tRNA-dihydrouridine(16/17) synthase [NAD(P)(+)] (At5g67220) in Arabidopsis thaliana

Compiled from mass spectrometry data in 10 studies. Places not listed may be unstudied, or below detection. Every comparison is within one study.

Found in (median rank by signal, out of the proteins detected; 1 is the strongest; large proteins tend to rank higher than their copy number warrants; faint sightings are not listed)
- root: #2900 of 7800 (2 studies, 2600 to 3200)
- whole plant: #3100 of 7600 (2 studies, 2900 to 3300)
- cultured cells: #2100 of 3500 (1 study)
- seedling: #3100 of 6100 (3 studies, 2900 to 4400)
- cell suspension culture: #3200 of 4800 (1 study)

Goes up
- seeds of Arabidopsis thaliana accession Col-0; imbibed (48 h) vs after-ripened seeds, monosomal fraction: quantified only in Col IM mono (n=3)

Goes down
- Arabidopsis thaliana cell suspension cultures; light-grown vs dark-grown: 1.5× (n=4)
- Arabidopsis thaliana Col-0 plants; carbon starvation vs control with carbon: quantified only in control (n=4)
- Arabidopsis thaliana plants; carbon starvation vs control with carbon, in atg7 knockout: 1.6× (n=4)

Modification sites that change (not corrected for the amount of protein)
- T54 phosphorylation (AT5G67220): Arabidopsis thaliana suspension cell cultures; phosphate vs phosphate-starved: 3.1× higher (n=4)